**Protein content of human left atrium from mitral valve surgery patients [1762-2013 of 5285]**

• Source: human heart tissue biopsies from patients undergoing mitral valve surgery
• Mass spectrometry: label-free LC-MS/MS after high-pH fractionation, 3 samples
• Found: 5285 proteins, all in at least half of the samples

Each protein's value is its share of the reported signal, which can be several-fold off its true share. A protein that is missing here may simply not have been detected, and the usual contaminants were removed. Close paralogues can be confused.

| rank | gene | accession | description | amount (ppm) | detected in |
| --- | --- | --- | --- | --- | --- |
| 1762 | ENDOG | Q14249 | Endonuclease G, mitochondrial | 34 | 3/3 |
| 1763 | CD81 | P60033 | CD81 antigen | 34 | 3/3 |
| 1764 | TSN | Q15631 | Translin | 34 | 3/3 |
| 1765 | INPP4B | O15327 | Inositol polyphosphate 4-phosphatase type II | 34 | 3/3 |
| 1766 | CA4 | P22748 | Carbonic anhydrase 4 | 34 | 3/3 |
| 1767 | NDUFAF6 | Q330K2 | NADH dehydrogenase (ubiquinone) complex I, assembly factor 6 | 34 | 3/3 |
| 1768 | MRPS35 | P82673 | Small ribosomal subunit protein mS35 | 34 | 3/3 |
| 1769 | GMPPA | Q96IJ6 | Mannose-1-phosphate guanylyltransferase regulatory subunit alpha | 34 | 3/3 |
| 1770 | PITPNB | P48739 | Phosphatidylinositol transfer protein beta isoform | 34 | 3/3 |
| 1771 | ALDH1A2 | O94788 | Retinal dehydrogenase 2 | 34 | 3/3 |
| 1772 | RECQL | P46063 | ATP-dependent DNA helicase Q1 | 34 | 3/3 |
| 1773 | SLC25A13 | Q9UJS0 | Electrogenic aspartate/glutamate antiporter SLC25A13, mitochondrial | 34 | 3/3 |
| 1774 | MRPL1 | Q9BYD6 | Large ribosomal subunit protein uL1m | 34 | 3/3 |
| 1775 | CLTA | P09496 | Clathrin light chain A | 34 | 3/3 |
| 1776 | LYRM4 | ENSP00000420026 | LYR motif containing 4 | 34 | 3/3 |
| 1777 | STAT1 | P42224 | Signal transducer and activator of transcription 1-alpha/beta | 34 | 3/3 |
| 1778 | HDDC2 | Q7Z4H3 | 5'-deoxynucleotidase HDDC2 | 34 | 3/3 |
| 1779 | NRP1 | O14786 | Neuropilin-1 | 34 | 3/3 |
| 1780 | POR | P16435 | NADPH--cytochrome P450 reductase | 34 | 3/3 |
| 1781 | EIF3D | O15371 | Eukaryotic translation initiation factor 3 subunit D | 34 | 3/3 |
| 1782 | PITPNA | Q00169 | Phosphatidylinositol transfer protein alpha isoform | 34 | 3/3 |
| 1783 | MFN1 | Q8IWA4 | Mitofusin-1 | 34 | 3/3 |
| 1784 | STX7 | O15400 | Syntaxin-7 | 34 | 3/3 |
| 1785 | EIF3H | O15372 | Eukaryotic translation initiation factor 3 subunit H | 34 | 3/3 |
| 1786 | RPS23 | P62266 | Small ribosomal subunit protein uS12 | 34 | 3/3 |
| 1787 | FLOT1 | O75955 | Flotillin-1 | 34 | 3/3 |
| 1788 | PSMD10 | O75832 | 26S proteasome non-ATPase regulatory subunit 10 | 33 | 3/3 |
| 1789 | ECHDC2 | Q86YB7 | Enoyl-CoA hydratase domain-containing protein 2, mitochondrial | 33 | 3/3 |
| 1790 | PML | P29590 | Protein PML | 33 | 3/3 |
| 1791 | ACAD10 | Q6JQN1 | Acyl-CoA dehydrogenase family member 10 | 33 | 3/3 |
| 1792 | FILIP1L | Q4L180 | Filamin A-interacting protein 1-like | 33 | 3/3 |
| 1793 | SRPRB | Q9Y5M8 | Signal recognition particle receptor subunit beta | 33 | 3/3 |
| 1794 | AGO2 | Q9UKV8 | Protein argonaute-2 | 33 | 3/3 |
| 1795 | ERAP1 | Q9NZ08 | Endoplasmic reticulum aminopeptidase 1 | 33 | 3/3 |
| 1796 | CCDC90B | Q9GZT6 | Coiled-coil domain-containing protein 90B, mitochondrial | 33 | 3/3 |
| 1797 | RBM3 | P98179 | RNA-binding protein 3 | 33 | 3/3 |
| 1798 | PDE3A | Q14432 | cGMP-inhibited 3',5'-cyclic phosphodiesterase 3A | 33 | 3/3 |
| 1799 | TSNAX | Q99598 | Translin-associated protein X | 33 | 3/3 |
| 1800 | PRKRA | O75569 | Interferon-inducible double-stranded RNA-dependent protein kinase activator A | 33 | 3/3 |
| 1801 | PECAM1 | P16284 | Platelet endothelial cell adhesion molecule | 33 | 3/3 |
| 1802 | TRIP6 | Q15654 | Thyroid receptor-interacting protein 6 | 33 | 3/3 |
| 1803 | CACYBP | Q9HB71 | Calcyclin-binding protein | 33 | 3/3 |
| 1804 | ALDH18A1 | P54886 | Delta-1-pyrroline-5-carboxylate synthase | 33 | 3/3 |
| 1805 | RRAS2 | P62070 | Ras-related protein R-Ras2 | 33 | 3/3 |
| 1806 | SCARB2 | Q14108 | Lysosome membrane protein 2 | 33 | 3/3 |
| 1807 | STRN | O43815 | Striatin | 33 | 3/3 |
| 1808 | SH3BGRL3 | Q9H299 | SH3 domain-binding glutamic acid-rich-like protein 3 | 33 | 3/3 |
| 1809 | VPS25 | Q9BRG1 | Vacuolar protein-sorting-associated protein 25 | 33 | 3/3 |
| 1810 | FAM210A | Q96ND0 | Protein FAM210A | 33 | 3/3 |
| 1811 | SNTB2 | Q13425 | Beta-2-syntrophin | 33 | 3/3 |
| 1812 | CUL3 | Q13618 | Cullin-3 | 33 | 3/3 |
| 1813 | D2HGDH | Q8N465 | D-2-hydroxyglutarate dehydrogenase, mitochondrial | 33 | 3/3 |
| 1814 | OPA3 | Q9H6K4 | Optic atrophy 3 protein | 33 | 3/3 |
| 1815 | LIMCH1 | Q9UPQ0 | LIM and calponin homology domains-containing protein 1 | 32 | 3/3 |
| 1816 | THAP4 | Q8WY91 | Peroxynitrite isomerase THAP4 | 32 | 3/3 |
| 1817 | PPT1 | ENSP00000394863 | palmitoyl-protein thioesterase 1 | 32 | 3/3 |
| 1818 | SNRPB/SNRPN | P14678 | Small nuclear ribonucleoprotein-associated proteins B and B' | 32 | 3/3 |
| 1819 | CD44 | P16070 | CD44 antigen | 32 | 3/3 |
| 1820 | DNPH1 | O43598 | 5-hydroxymethyl-dUMP N-hydrolase | 32 | 3/3 |
| 1821 | CIAPIN1 | Q6FI81 | Anamorsin | 32 | 3/3 |
| 1822 | RAB23 | Q9ULC3 | Ras-related protein Rab-23 | 32 | 3/3 |
| 1823 | PODXL | O00592 | Podocalyxin | 32 | 3/3 |
| 1824 | TARDBP | Q13148 | TAR DNA-binding protein 43 | 32 | 3/3 |
| 1825 | SPON1 | Q9HCB6 | Spondin-1 | 32 | 3/3 |
| 1826 | ENTPD1 | P49961 | Ectonucleoside triphosphate diphosphohydrolase 1 | 32 | 3/3 |
| 1827 | MAP7D1 | Q3KQU3 | MAP7 domain-containing protein 1 | 32 | 3/3 |
| 1828 | WBP2 | Q969T9 | WW domain-binding protein 2 | 32 | 3/3 |
| 1829 | MRPS26 | Q9BYN8 | Small ribosomal subunit protein mS26 | 32 | 3/3 |
| 1830 | COL4A1 | P02462 | Collagen alpha-1(IV) chain | 32 | 3/3 |
| 1831 | COPS8 | Q99627 | COP9 signalosome complex subunit 8 | 32 | 3/3 |
| 1832 | HLA-DRB1 | P01911 | HLA class II histocompatibility antigen, DRB1 beta chain | 32 | 3/3 |
| 1833 | HLA-B | P01889 | HLA class I histocompatibility antigen, B alpha chain | 32 | 3/3 |
| 1834 | LMAN2 | Q12907 | Vesicular integral-membrane protein VIP36 | 32 | 3/3 |
| 1835 | GIT2 | Q14161 | ARF GTPase-activating protein GIT2 | 32 | 3/3 |
| 1836 | ENDOD1 | O94919 | Endonuclease domain-containing 1 protein | 32 | 3/3 |
| 1837 | MAPK3 | P27361 | Mitogen-activated protein kinase 3 | 32 | 3/3 |
| 1838 | VPS36 | Q86VN1 | Vacuolar protein-sorting-associated protein 36 | 32 | 3/3 |
| 1839 | TSTD1 | Q8NFU3 | Thiosulfate:glutathione sulfurtransferase | 32 | 3/3 |
| 1840 | CPNE1 | ENSP00000317257 | copine I | 32 | 3/3 |
| 1841 | RPS11 | P62280 | Small ribosomal subunit protein uS17 | 32 | 3/3 |
| 1842 | MCTS1 | Q9ULC4 | Malignant T-cell-amplified sequence 1 | 32 | 3/3 |
| 1843 | PFN2 | P35080 | Profilin-2 | 32 | 3/3 |
| 1844 | MTRES1 | Q9P0P8 | Mitochondrial transcription rescue factor 1 | 32 | 3/3 |
| 1845 | STRN3 | Q13033 | Striatin-3 | 32 | 3/3 |
| 1846 | EXOC1 | Q9NV70 | Exocyst complex component 1 | 31 | 3/3 |
| 1847 | GSTZ1 | ENSP00000216465 | glutathione S-transferase zeta 1 | 31 | 3/3 |
| 1848 | CRNKL1 | Q9BZJ0 | Crooked neck-like protein 1 | 31 | 2/3 |
| 1849 | H6PD | O95479 | GDH/6PGL endoplasmic bifunctional protein | 31 | 3/3 |
| 1850 | RPL35 | P42766 | Large ribosomal subunit protein uL29 | 31 | 3/3 |
| 1851 | GPC1 | P35052 | Glypican-1 | 31 | 3/3 |
| 1852 | DNAJC8 | O75937 | DnaJ homolog subfamily C member 8 | 31 | 3/3 |
| 1853 | SLC25A1 | P53007 | Tricarboxylate transport protein, mitochondrial | 31 | 3/3 |
| 1854 | MRPL15 | Q9P015 | Large ribosomal subunit protein uL15m | 31 | 3/3 |
| 1855 | ACSL4 | O60488 | Long-chain-fatty-acid--CoA ligase 4 | 31 | 3/3 |
| 1856 | VPS4A | Q9UN37 | Vacuolar protein sorting-associated protein 4A | 31 | 3/3 |
| 1857 | NAPG | Q99747 | Gamma-soluble NSF attachment protein | 31 | 3/3 |
| 1858 | UQCC2 | Q9BRT2 | Ubiquinol-cytochrome c reductase complex assembly factor 2 | 31 | 3/3 |
| 1859 | NDRG4 | Q9ULP0 | Protein NDRG4 | 31 | 3/3 |
| 1860 | GLIPR2 | Q9H4G4 | Golgi-associated plant pathogenesis-related protein 1 | 31 | 3/3 |
| 1861 | GNPDA2 | Q8TDQ7 | Glucosamine-6-phosphate deaminase 2 | 31 | 3/3 |
| 1862 | FHIT | P49789 | Bis(5'-adenosyl)-triphosphatase | 31 | 3/3 |
| 1863 | SERPINB9 | P50453 | Serpin B9 | 31 | 3/3 |
| 1864 | VTA1 | Q9NP79 | Vacuolar protein sorting-associated protein VTA1 homolog | 31 | 3/3 |
| 1865 | USP7 | Q93009 | Ubiquitin carboxyl-terminal hydrolase 7 | 31 | 3/3 |
| 1866 | BCKDK | O14874 | Branched-chain alpha-ketoacid dehydrogenase kinase | 31 | 3/3 |
| 1867 | ACOT11 | Q8WXI4 | Acyl-coenzyme A thioesterase 11 | 31 | 3/3 |
| 1868 | EIF5B | O60841 | Eukaryotic translation initiation factor 5B | 31 | 3/3 |
| 1869 | ISCA2 | Q86U28 | Iron-sulfur cluster assembly 2 homolog, mitochondrial | 31 | 3/3 |
| 1870 | PPP1R2 | P41236 | Protein phosphatase inhibitor 2 | 31 | 3/3 |
| 1871 | MT1X | P80297 | Metallothionein-1X | 31 | 3/3 |
| 1872 | LRRC20 | Q8TCA0 | Leucine-rich repeat-containing protein 20 | 31 | 3/3 |
| 1873 | MAP1LC3B2/MAP1LC3B | A6NCE7 | Microtubule-associated protein 1 light chain 3 beta 2 | 31 | 3/3 |
| 1874 | GNB4 | Q9HAV0 | Guanine nucleotide-binding protein subunit beta-4 | 31 | 3/3 |
| 1875 | CSPG4 | Q6UVK1 | Chondroitin sulfate proteoglycan 4 | 31 | 3/3 |
| 1876 | FKBP8 | Q14318 | Peptidyl-prolyl cis-trans isomerase FKBP8 | 31 | 3/3 |
| 1877 | HNRNPH3 | P31942 | Heterogeneous nuclear ribonucleoprotein H3 | 31 | 3/3 |
| 1878 | TNS3 | Q68CZ2 | Tensin-3 | 31 | 3/3 |
| 1879 | SERPINH1 | P50454 | Serpin H1 | 30 | 3/3 |
| 1880 | HEXB | P07686 | Beta-hexosaminidase subunit beta | 30 | 3/3 |
| 1881 | HCCS | P53701 | Holocytochrome c-type synthase | 30 | 3/3 |
| 1882 | ROCK1 | Q13464 | Rho-associated protein kinase 1 | 30 | 3/3 |
| 1883 | EPB41L3 | Q9Y2J2 | Band 4.1-like protein 3 | 30 | 3/3 |
| 1884 | EPPK1 | P58107 | Epiplakin | 30 | 3/3 |
| 1885 | PDK3 | ENSP00000387536 | pyruvate dehydrogenase kinase, isozyme 3 | 30 | 3/3 |
| 1886 | HLA-DRA | P01903 | HLA class II histocompatibility antigen, DR alpha chain | 30 | 3/3 |
| 1887 | TOMM40 | O96008 | Mitochondrial import receptor subunit TOM40 homolog | 30 | 3/3 |
| 1888 | TIPRL | O75663 | TIP41-like protein | 30 | 3/3 |
| 1889 | PPP1R1A | Q13522 | Protein phosphatase 1 regulatory subunit 1A | 30 | 3/3 |
| 1890 | SDCBP | O00560 | Syntenin-1 | 30 | 3/3 |
| 1891 | EIF3F | O00303 | Eukaryotic translation initiation factor 3 subunit F | 30 | 3/3 |
| 1892 | RHOT1 | Q8IXI2 | Mitochondrial Rho GTPase 1 | 30 | 3/3 |
| 1893 | ETF1 | P62495 | Eukaryotic peptide chain release factor subunit 1 | 30 | 3/3 |
| 1894 | ANKRD2 | Q9GZV1 | Ankyrin repeat domain-containing protein 2 | 30 | 3/3 |
| 1895 | CST3 | P01034 | Cystatin-C | 30 | 3/3 |
| 1896 | CADPS | Q9ULU8 | Calcium-dependent secretion activator 1 | 30 | 3/3 |
| 1897 | XPO1 | O14980 | Exportin-1 | 30 | 3/3 |
| 1898 | UBR4 | Q5T4S7 | E3 ubiquitin-protein ligase UBR4 | 30 | 3/3 |
| 1899 | VPS33A | Q96AX1 | Vacuolar protein sorting-associated protein 33A | 30 | 3/3 |
| 1900 | CRELD1 | Q96HD1 | Protein disulfide isomerase CRELD1 | 30 | 3/3 |
| 1901 | LRBA | P50851 | Lipopolysaccharide-responsive and beige-like anchor protein | 30 | 3/3 |
| 1902 | PCYT1A | P49585 | Choline-phosphate cytidylyltransferase A | 30 | 3/3 |
| 1903 | CLASP1 | Q7Z460 | CLIP-associating protein 1 | 30 | 3/3 |
| 1904 | ACTR1B | P42025 | Beta-centractin | 30 | 3/3 |
| 1905 | DOCK1 | Q14185 | Dedicator of cytokinesis protein 1 | 30 | 3/3 |
| 1906 | WARS2 | Q9UGM6 | Tryptophan--tRNA ligase, mitochondrial | 30 | 3/3 |
| 1907 | SUN2 | Q9UH99 | SUN domain-containing protein 2 | 30 | 3/3 |
| 1908 | MFF | Q9GZY8 | Mitochondrial fission factor | 30 | 3/3 |
| 1909 | TIMM10 | P62072 | Mitochondrial import inner membrane translocase subunit Tim10 | 29 | 3/3 |
| 1910 | ECSIT | Q9BQ95 | Evolutionarily conserved signaling intermediate in Toll pathway, mitochondrial | 29 | 3/3 |
| 1911 | BCAP29 | ENSP00000368414 | B-cell receptor-associated protein 29 | 29 | 3/3 |
| 1912 | NDUFC1 | O43677 | NADH dehydrogenase [ubiquinone] 1 subunit C1, mitochondrial | 29 | 3/3 |
| 1913 | PHLDB1 | Q86UU1 | Pleckstrin homology-like domain family B member 1 | 29 | 3/3 |
| 1914 | ERH | P84090 | Enhancer of rudimentary homolog | 29 | 3/3 |
| 1915 | GCN1 | Q92616 | Stalled ribosome sensor GCN1 | 29 | 3/3 |
| 1916 | TJP2 | Q9UDY2 | Tight junction protein 2 | 29 | 3/3 |
| 1917 | CPB2 | Q96IY4 | Carboxypeptidase B2 | 29 | 3/3 |
| 1918 | MRPL3 | P09001 | Large ribosomal subunit protein uL3m | 29 | 3/3 |
| 1919 | GK | P32189 | Glycerol kinase | 29 | 3/3 |
| 1920 | AAK1 | Q2M2I8 | AP2-associated protein kinase 1 | 29 | 3/3 |
| 1921 | SDSL | Q96GA7 | Serine dehydratase-like | 29 | 3/3 |
| 1922 | ATP6V1H | Q9UI12 | V-type proton ATPase subunit H | 29 | 3/3 |
| 1923 | UBA2 | Q9UBT2 | SUMO-activating enzyme subunit 2 | 29 | 3/3 |
| 1924 | EIF2A | Q9BY44 | Eukaryotic translation initiation factor 2A | 29 | 3/3 |
| 1925 | NMNAT3 | Q96T66 | Nicotinamide/nicotinic acid mononucleotide adenylyltransferase 3 | 29 | 3/3 |
| 1926 | MRPS6 | P82932 | Small ribosomal subunit protein bS6m | 29 | 3/3 |
| 1927 | CD163 | Q86VB7 | Scavenger receptor cysteine-rich type 1 protein M130 | 29 | 3/3 |
| 1928 | TNKS1BP1 | Q9C0C2 | 182 kDa tankyrase-1-binding protein | 29 | 3/3 |
| 1929 | LGALSL | Q3ZCW2 | Galectin-related protein | 29 | 3/3 |
| 1930 | CARS2 | Q9HA77 | Probable cysteine--tRNA ligase, mitochondrial | 29 | 3/3 |
| 1931 | FAM136A | Q96C01 | Protein FAM136A | 29 | 3/3 |
| 1932 | ENSA | O43768 | Alpha-endosulfine | 29 | 3/3 |
| 1933 | PACS1 | Q6VY07 | Phosphofurin acidic cluster sorting protein 1 | 29 | 3/3 |
| 1934 | SRPRA | P08240 | Signal recognition particle receptor subunit alpha | 29 | 3/3 |
| 1935 | DENR | O43583 | Density-regulated protein | 29 | 3/3 |
| 1936 | ATP6V1G1 | O75348 | V-type proton ATPase subunit G 1 | 29 | 3/3 |
| 1937 | MANF | P55145 | Mesencephalic astrocyte-derived neurotrophic factor | 29 | 3/3 |
| 1938 | EIF2S2 | P20042 | Eukaryotic translation initiation factor 2 subunit 2 | 29 | 3/3 |
| 1939 | PHKB | Q93100 | Phosphorylase b kinase regulatory subunit beta | 29 | 3/3 |
| 1940 | CD109 | Q6YHK3 | CD109 antigen | 29 | 3/3 |
| 1941 | FMC1 | Q96HJ9 | Protein FMC1 homolog | 29 | 3/3 |
| 1942 | TFRC | P02786 | Transferrin receptor protein 1 | 28 | 3/3 |
| 1943 | SRSF2 | Q01130 | Serine/arginine-rich splicing factor 2 | 28 | 3/3 |
| 1944 | MAP2K1 | Q02750 | Dual specificity mitogen-activated protein kinase kinase 1 | 28 | 3/3 |
| 1945 | RRAD | P55042 | GTP-binding protein RAD | 28 | 3/3 |
| 1946 | AC233755.1 | ENSP00000478289 |  | 28 | 3/3 |
| 1947 | CLPB | Q9H078 | Mitochondrial disaggregase | 28 | 3/3 |
| 1948 | TAX1BP3 | O14907 | Tax1-binding protein 3 | 28 | 3/3 |
| 1949 | CA3 | P07451 | Carbonic anhydrase 3 | 28 | 3/3 |
| 1950 | EMD | P50402 | Emerin | 28 | 3/3 |
| 1951 | USP15 | Q9Y4E8 | Ubiquitin carboxyl-terminal hydrolase 15 | 28 | 3/3 |
| 1952 | CCDC91 | Q7Z6B0 | Coiled-coil domain-containing protein 91 | 28 | 3/3 |
| 1953 | AHSA1 | O95433 | Activator of 90 kDa heat shock protein ATPase homolog 1 | 28 | 3/3 |
| 1954 | CARS1 | P49589 | Cysteine--tRNA ligase, cytoplasmic | 28 | 3/3 |
| 1955 | TSG101 | Q99816 | Tumor susceptibility gene 101 protein | 28 | 3/3 |
| 1956 | NDUFAF5 | Q5TEU4 | Arginine-hydroxylase NDUFAF5, mitochondrial | 28 | 3/3 |
| 1957 | SERAC1 | ENSP00000356071 | serine active site containing 1 | 28 | 3/3 |
| 1958 | EHBP1L1 | Q8N3D4 | EH domain-binding protein 1-like protein 1 | 28 | 3/3 |
| 1959 | MRPS25 | P82663 | Small ribosomal subunit protein mS25 | 28 | 3/3 |
| 1960 | PFAS | O15067 | Phosphoribosylformylglycinamidine synthase | 28 | 3/3 |
| 1961 | RPL37A | P61513 | Large ribosomal subunit protein eL43 | 28 | 3/3 |
| 1962 | TOLLIP | Q9H0E2 | Toll-interacting protein | 28 | 3/3 |
| 1963 | PREPL | Q4J6C6 | Prolyl endopeptidase-like | 28 | 3/3 |
| 1964 | CHMP2A | O43633 | Charged multivesicular body protein 2a | 28 | 3/3 |
| 1965 | CNN2 | Q99439 | Calponin-2 | 28 | 3/3 |
| 1966 | SPRYD4 | Q8WW59 | SPRY domain-containing protein 4 | 28 | 3/3 |
| 1967 | EIF4B | ENSP00000388806 | eukaryotic translation initiation factor 4B | 27 | 3/3 |
| 1968 | GGCT | O75223 | Gamma-glutamylcyclotransferase | 27 | 3/3 |
| 1969 | RCN1 | Q15293 | Reticulocalbin-1 | 27 | 3/3 |
| 1970 | RNF114 | Q9Y508 | E3 ubiquitin-protein ligase RNF114 | 27 | 3/3 |
| 1971 | BANF1 | O75531 | Barrier-to-autointegration factor | 27 | 3/3 |
| 1972 | NUDT9 | Q9BW91 | ADP-ribose pyrophosphatase, mitochondrial | 27 | 3/3 |
| 1973 | HERC4 | Q5GLZ8 | Probable E3 ubiquitin-protein ligase HERC4 | 27 | 3/3 |
| 1974 | ENOPH1 | Q9UHY7 | Enolase-phosphatase E1 | 27 | 3/3 |
| 1975 | COX20 | Q5RI15 | Cytochrome c oxidase assembly protein COX20, mitochondrial | 27 | 3/3 |
| 1976 | ACSL3 | O95573 | Fatty acid CoA ligase Acsl3 | 27 | 3/3 |
| 1977 | GSK3B | P49841 | Glycogen synthase kinase-3 beta | 27 | 3/3 |
| 1978 | EHHADH | Q08426 | Peroxisomal bifunctional enzyme | 27 | 3/3 |
| 1979 | PTPN23 | Q9H3S7 | Tyrosine-protein phosphatase non-receptor type 23 | 27 | 3/3 |
| 1980 | CCS | O14618 | Copper chaperone for superoxide dismutase | 27 | 3/3 |
| 1981 | PRUNE1 | Q86TP1 | Exopolyphosphatase PRUNE1 | 27 | 3/3 |
| 1982 | COPG2 | Q9UBF2 | Coatomer subunit gamma-2 | 27 | 3/3 |
| 1983 | MAP2K3 | P46734 | Dual specificity mitogen-activated protein kinase kinase 3 | 27 | 3/3 |
| 1984 | DHODH | Q02127 | Dihydroorotate dehydrogenase (quinone), mitochondrial | 27 | 3/3 |
| 1985 | EIF3M | Q7L2H7 | Eukaryotic translation initiation factor 3 subunit M | 27 | 3/3 |
| 1986 | DTYMK | P23919 | Thymidylate kinase | 27 | 3/3 |
| 1987 | MRPL46 | Q9H2W6 | Large ribosomal subunit protein mL46 | 27 | 3/3 |
| 1988 | COL28A1 | Q2UY09 | Collagen alpha-1(XXVIII) chain | 27 | 3/3 |
| 1989 | CAPRIN1 | Q14444 | Caprin-1 | 27 | 3/3 |
| 1990 | HECTD3 | Q5T447 | E3 ubiquitin-protein ligase HECTD3 | 27 | 3/3 |
| 1991 | CUTA | O60888 | Protein CutA | 27 | 3/3 |
| 1992 | RPS24 | P62847 | Small ribosomal subunit protein eS24 | 27 | 3/3 |
| 1993 | PRPH | P41219 | Peripherin | 27 | 3/3 |
| 1994 | PPP1R14A | Q96A00 | Protein phosphatase 1 regulatory subunit 14A | 27 | 3/3 |
| 1995 | TMEM263 | Q8WUH6 | Transmembrane protein 263 | 27 | 3/3 |
| 1996 | RBBP9 | O75884 | Serine hydrolase RBBP9 | 27 | 3/3 |
| 1997 | AHCYL1 | O43865 | S-adenosylhomocysteine hydrolase-like protein 1 | 27 | 3/3 |
| 1998 | SNX9 | Q9Y5X1 | Sorting nexin-9 | 27 | 3/3 |
| 1999 | CAPZA1 | P52907 | F-actin-capping protein subunit alpha-1 | 27 | 3/3 |
| 2000 | NADK2 | Q4G0N4 | NAD kinase 2, mitochondrial | 26 | 3/3 |
| 2001 | ABCF1 | Q8NE71 | ATP-binding cassette sub-family F member 1 | 26 | 3/3 |
| 2002 | CTSZ | Q9UBR2 | Cathepsin Z | 26 | 3/3 |
| 2003 | H1-5 | P16401 | Histone H1.5 | 26 | 3/3 |
| 2004 | COASY | Q13057 | Bifunctional coenzyme A synthase | 26 | 3/3 |
| 2005 | CLINT1 | Q14677 | Clathrin interactor 1 | 26 | 3/3 |
| 2006 | PYGL | P06737 | Glycogen phosphorylase, liver form | 26 | 3/3 |
| 2007 | SNRPD2 | P62316 | Small nuclear ribonucleoprotein Sm D2 | 26 | 3/3 |
| 2008 | EVI5L | Q96CN4 | EVI5-like protein | 26 | 2/3 |
| 2009 | SARNP | P82979 | SAP domain-containing ribonucleoprotein | 26 | 3/3 |
| 2010 | HIGD1A | Q9Y241 | HIG1 domain family member 1A, mitochondrial | 26 | 3/3 |
| 2011 | TECR | Q9NZ01 | Very-long-chain enoyl-CoA reductase | 26 | 3/3 |
| 2012 | MYZAP | P0CAP1 | Myocardial zonula adherens protein | 26 | 3/3 |
| 2013 | SNCG | O76070 | Gamma-synuclein | 26 | 3/3 |